**Drosophila melanogaster Large ribosomal subunit protein uL13m (mRpL13)**

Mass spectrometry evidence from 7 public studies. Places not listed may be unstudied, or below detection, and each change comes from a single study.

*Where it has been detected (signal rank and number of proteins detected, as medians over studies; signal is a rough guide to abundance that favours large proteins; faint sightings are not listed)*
• flight muscle | rank 1000 of 2200 (1 study)
• testis | rank 2100 of 5700 (1 study)
• head | rank 2300 of 5800 (2 studies, 750 to 3900)
• larva | rank 2600 of 5100 (2 studies, 2000 to 3100)
• prepupa | rank 3500 of 6900 (1 study)

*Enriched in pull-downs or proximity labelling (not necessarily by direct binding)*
• UV crosslinked vs non-crosslinked [oligo-dT polyA+ RNA pull-downs from Drosophila S2 cells]: 21-fold (n=3)